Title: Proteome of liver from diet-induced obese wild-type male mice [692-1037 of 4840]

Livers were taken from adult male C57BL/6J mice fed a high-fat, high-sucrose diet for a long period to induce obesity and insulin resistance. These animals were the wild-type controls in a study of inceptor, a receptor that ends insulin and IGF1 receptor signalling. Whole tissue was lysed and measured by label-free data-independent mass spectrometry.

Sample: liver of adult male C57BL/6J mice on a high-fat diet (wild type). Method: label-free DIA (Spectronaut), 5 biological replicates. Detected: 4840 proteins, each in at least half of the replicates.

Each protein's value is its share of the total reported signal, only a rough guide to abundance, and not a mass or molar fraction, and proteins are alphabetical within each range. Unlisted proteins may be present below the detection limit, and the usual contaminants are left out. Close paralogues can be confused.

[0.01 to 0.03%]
symbol	accession
Aass	Q99K67
Abat	P61922
Abcc6	Q9R1S7
Acaa1b	Q8VCH0
Acaca	Q5SWU9
Acacb	E9Q4Z2
Acad9	Q8JZN5
Acap2	Q6ZQK5
Acot13	Q9CQR4
Acox3	Q9EPL9
Acp1	Q9D358
Acsf2	Q8VCW8
Acss3	Q14DH7
Add3	Q9QYB5
Adhfe1	Q8R0N6
Ak4	Q9WUR9
Akr1c20	Q8VC77
Akr1d1	Q8VCX1
Alad	P10518
Aldh8a1	Q8BH00
Aldh9a1	Q9JLJ2
Amacr	O09174
Amdhd1	Q9DBA8
Anxa4	P97429
Anxa6	P14824
Ap2m1	P84091
Ap3b2	Q9JME5
Apoa4	P06728
Apoc4	Q61268
Apoe	P08226
Arf4	P61750
Arf5	P84084
Arfgap2	Q99K28
Arpc3	Q9JM76
Arpc5	Q9CPW4
Arpp19	P56212
Arsa	P50428
Asgr1	P34927
Atad3a	Q925I1
Atp5mf	P56135
Atp5mk	Q78IK2
Azgp1	Q64726
Babam1	Q3UI43
Bbox1	Q924Y0
Bcap31	Q61335
Bckdha	Q3U3J1
Bckdhb	Q6P3A8
Bdh1	Q80XN0
Cacybp	Q9CXW3
Canx	P35564
Cap1	P40124
Ccdc124	Q9D8X2
Ccdc51	Q3URS9
Cct6a	P80317
Cct8	P42932
Cdc42ep1	A0A0R4J0S1
Cert1	Q9EQG9
Ces1	Q8VCC2
Cfl2	P45591
Ciao2b	Q9D187
Ciao3	Q7TMW6
Clcc1	Q99LI2
Clint1	Q5SUH6
Clmn	Q8C5W0
Cltb	Q6IRU5
Coasy	Q9DBL7
Cobll1	Q3UMF0
Col18a1	P39061
Col1a2	Q01149
Coq8a	Q60936
Coq9	Q8K1Z0
Coro1b	Q9WUM3
Cotl1	Q9CQI6
Cradd	O88843
Crip1	P63254
Crkl	P47941
Crmp1	P97427
Cs	Q9CZU6
Csad	Q9DBE0
Ctnnb1	Q02248
Ctsb	P10605
Cttn	Q60598
Cyb5b	Q9CQX2
Cyc1	Q9D0M3
Cyp27a1	Q9DBG1
Cyp2c68	K7N6C2
Cyp3a13	Q64464
Cyp4f15	Q8VCA4
Cyp51a1	Q8K0C4
Dars1	Q922B2
Dars2	Q8BIP0
Ddost	O54734
Ddx1	Q91VR5
Deptor	Q570Y9
Derl1	Q99J56
Dhrs1	Q99L04
Dpp4	P28843
Dpyd	Q8CHR6
Dpys	Q9EQF5
Dstn	Q9R0P5
Dynll1	P63168
Ece1	Q4PZA2
Ehd1	Q9WVK4
Ehd3	Q9QXY6
Eif2d	Q61211
Eif3b	Q8JZQ9
Eif3e	P60229
Elovl5	Q8BHI7
Endog	O08600
Enpp1	P06802
Ergic3	Q9CQE7
F2	P19221
Fahd1	Q8R0F8
Fahd2a	Q3TC72
Fam114a1	Q9D281
FAM120A	Q6A0A9
Fam136a	Q9CR98
Fat2	Q5F226
Fdps	Q920E5
Fgg	Q8VCM7
Fmo1	P50285
Fxn	O35943
G3bp1	P97855
G3bp2	P97379
G6pc1	P35576
Gamt	O35969
Gcat	O88986
Gcsh	Q91WK5
Gda	Q9R111
Gfap	P03995
Gimap4	Q99JY3
Gjb1	P28230
Glrx3	Q9CQM9
Gm11214	V9GX06
Gmfb	Q9CQI3
Gpd2	Q64521
Grpel1	Q99LP6
Gspt2	Q149F3
Gsr	P47791
Gyg	V9GX26
H1-2	P15864
Hacd3	Q8K2C9
Hdhd2	Q3UGR5
Hibch	Q8QZS1
Hmgcs1	Q8JZK9
Hmox2	O70252
Hnrnph1	O35737
Hnrnpm	Q9D0E1
Hnrnpr	Q8VHM5
Hnrnpul2	Q00PI9
Hp	Q61646
Hpx	Q91X72
Hsd17b10	Q99N15
Hsd17b8	P50171
Hsd3b3	P26150
Hsd3b5	Q61694
Hsd3b7	Q9EQC1
Hsdl2	Q2TPA8
Hsp90aa1	P07901
Hspa4	Q3U2G2
Hypk	Q9CR41
Idh2	P54071
Idi1	P58044
Ido2	Q8R0V5
Impa1	O55023
Itpa	Q9D892
Ivd	Q9JHI5
Kgd4	Q9CQX8
Kyat3	Q71RI9
L2hgdh	Q91YP0
Lactb	Q9EP89
Lamtor5	Q9D1L9
Larp1b	F6U5V1
Letm1	Q9Z2I0
Lrp1	Q91ZX7
Lsamp	Q8BLK3
Lta4h	P24527
Lum	P51885
Lypla2	Q9WTL7
Map2k2	Q63932
Matr3	Q8K310
Mbl1	P39039
Mbnl2	Q8C181
Mccc2	Q3ULD5
Mcee	Q9D1I5
Mcfd2	Q8K5B2
Me1	P06801
Mlycd	Q99J39
Mmab	Q9D273
Mmgt1	Q8K273
Mmut	P16332
Mrps27	Q8BK72
Mtpap	Q9D0D3
Mtpn	P62774
Mup17	B5X0G2
Myl12b	Q3THE2
Myo18b	E9PV66
Nadk2	Q8C5H8
Nampt	Q99KQ4
Nat8	Q9JIY7
Naxd	Q9CZ42
Naxe	Q8K4Z3
Ncam1	P13595
Ndufa2	Q9CQ75
Ndufa5	Q9CPP6
Ndufb1	P0DN34
Ndufb2	Q9CPU2
Ndufb4	Q9CQC7
Ndufs3	Q9DCT2
Ndufs4	Q9CXZ1
Nipsnap3b	Q9CQE1
Nploc4	P60670
Nt5c	Q9JM14
Nutf2	P61971
Ociad2	Q9D8W7
Ola1	Q9CZ30
Opa1	P58281
Oxa1l	Q8BGA9
Pbld2	Q9CXN7
Pcbp1	P60335
Pck1	Q9Z2V4
Pck2	Q8BH04
Pdap1	Q3UHX2
Pdcd5	P56812
Pdha1	P35486
Pdlim1	O70400
Pex14	Q9R0A0
Pex19	Q8VCI5
Pgd	Q9DCD0
Phb2	O35129
Phyhipl	Q8BGT8
Pigr	O70570
Pip4k2a	O70172
Pip4k2b	Q80XI4
Pnpt1	Q8K1R3
Prdx3	P20108
Prdx4	O08807
Prkcsh	O08795
Prodh2	Q8VCZ9
Psma1	Q9R1P4
Psma5	Q9Z2U1
Psma6	Q9QUM9
Psmb1	O09061
Psmb4	P99026
Psmc3	O88685
Psmd14	O35593
Psmd6	Q99JI4
Psmd9	Q9CR00
Ptbp1	P17225
Pxmp4	Q9JJW0
Rab10	P61027
Rab11b	P46638
Rab14	Q91V41
Rack1	P68040
Rap1a	P62835
Rbbp4	Q60972
Rbm14	Q8C2Q3
Rdh16f1	E9Q9P8
Rnh1	Q91VI7
Rnpep	Q8VCT3
Rpe	Q8VEE0
Rpl13	P47963
Rpl14	Q9CR57
Rpl22l1	Q9D7S7
Rpl23a	P62751
Rpl35a	O55142
Rpl36	P47964
Rpl4	Q9D8E6
Rpl7	P14148
Rpl8	P62918
Rpl9	P51410
Rplp0	P14869
Rpn2	Q9DBG6
Rps10	P63325
Rps11	P62281
Rps16	P14131
Rps21	Q9CQR2
Rps24	P62849
Rps27	Q6ZWU9
Rps8	P62242
Rpsa	P14206
Rtn3	Q9ES97
Sacm1l	Q9EP69
Sar1a	Q99JZ4
Scarb2	O35114
Sdf2	Q9DCT5
Sec23b	Q9D662
Sec24a	A2AA71
Sephs1	Q8BH69
Serpina3n	Q91WP6
Serping1	P97290
Sf3b5	Q923D4
Sfpq	Q8VIJ6
Shmt2	Q9CZN7
Slc25a22	Q9D6M3
Slc39a14	Q75N73
Slco1b2	Q9JJL3
Slirp	Q9D8T7
Snrpd3	P62320
Snu13	Q9D0T1
Snx1	Q6NZD2
Snx12	Q3TGS7
Snx15	Q91WE1
Snx2	Q9CWK8
Sorbs1	A0A668KL65
Spg7	Q3ULF4
Sptbn1	Q62261
Srrm2	Q8BTI8
Srsf1	Q6PDM2
Stard10	Q9JMD3
Stbd1	Q8C7E7
Taco1	Q8K0Z7
Taldo1	Q93092
Tbl2	Q9R099
Thyn1	Q91YJ3
Timm10	P62073
Timm13	P62075
Tln1	P26039
Tm9sf3	Q9ET30
Tma7	Q8K003
Tmed10	Q9D1D4
Tmed5	Q9CXE7
Tmod2	Q9JKK7
Tpd52l2	A2AUD5
Trmt112	Q9DCG9
Ttn	A0A5K1VVQ9
Tuba1c	P68373
Tufm	Q8BFR5
Txnrd2	J3QMN4
Ube2l6	Q9QZU9
Ube2n	P61089
Ubn2	Q80WC1
Ufc1	Q9CR09
Ugdh	O70475
Ugt2a3	Q8BWQ1
Uqcrc2	Q9DB77
Urod	P70697
Usp10	P52479
Vapb	Q9QY76
Vcl	Q64727
Wdr1	O88342
Xylb	Q3TNA1
Yars	A2A7S7
Yipf5	Q9EQQ2
Ywhaz	P63101
Yy1	Q00899